**Amuc_0235 (Alpha-glucan phosphorylase) in Akkermansia muciniphila [B2UMC9]**

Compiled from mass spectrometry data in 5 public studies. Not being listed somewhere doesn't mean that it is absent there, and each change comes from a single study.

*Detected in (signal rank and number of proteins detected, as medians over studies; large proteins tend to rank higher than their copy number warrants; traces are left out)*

• cultured cells | no. 90 of 710 (3 studies, 76 to 140)
• feces (Mus musculus with Bacteroides caecimuris with Akkermansia muciniphila) | no. 1800 of 3900 (1 study)

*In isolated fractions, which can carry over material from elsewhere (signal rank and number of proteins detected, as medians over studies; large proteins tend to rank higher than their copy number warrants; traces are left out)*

• cultured cells, EV-free supernatant | no. 44 of 1000 (1 study)

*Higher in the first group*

• feces of gnotobiotic mice colonized with Bacteroides caecimuris | added Akkermansia muciniphila vs Bacteroides caecimuris alone, in control mice | quantified only in wild type, +Akkermansia (n=6)
• feces of gnotobiotic mice colonized with Bacteroides caecimuris | added Akkermansia muciniphila vs Bacteroides caecimuris alone, in Hsp60-deleted mice | quantified only in Hsp60 deletion, +Akkermansia (n=6)

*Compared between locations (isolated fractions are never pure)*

• secreted fractions of Akkermansia muciniphila culture medium | extracellular vesicles vs EV-free supernatant | 42× lower (n=3)